Title: mexR, Multidrug resistance operon repressor, Pseudomonas aeruginosa

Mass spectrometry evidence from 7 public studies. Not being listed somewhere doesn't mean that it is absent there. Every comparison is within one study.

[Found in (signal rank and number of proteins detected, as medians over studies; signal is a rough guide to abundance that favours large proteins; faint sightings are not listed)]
  cultured cells: rank 1400 of 3300 (5 studies, 340 to 2600)
  cultured cells (Pseudomonas aeruginosa with Pseudomonas phage phiKZ): rank 2200 of 3300 (1 study)

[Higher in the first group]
  10 µM D3 vs DMSO — Pseudomonas aeruginosa PAO1 cells — 1.9-fold (n=4)

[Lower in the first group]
  nutrient-replete growth vs 48 h nitrogen starvation — Pseudomonas aeruginosa UCBPP-PA14 cells in MOPS minimal medium — 1.9-fold (n=4)

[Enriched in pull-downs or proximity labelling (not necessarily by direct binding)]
  heme probe IW39 vs DMSO, cells grown in minimal medium — probe-labelled, biotin-enriched proteins from Pseudomonas aeruginosa PAO1 cells — 3.1-fold (n=4)
  heme probe IW02 vs DMSO — probe-labelled, biotin-enriched proteins from Pseudomonas aeruginosa PAO1 cells — 2.6-fold (n=4)
  heme probe IW28 vs DMSO — probe-labelled, biotin-enriched proteins from Pseudomonas aeruginosa PAO1 cells — 2.5-fold (n=4)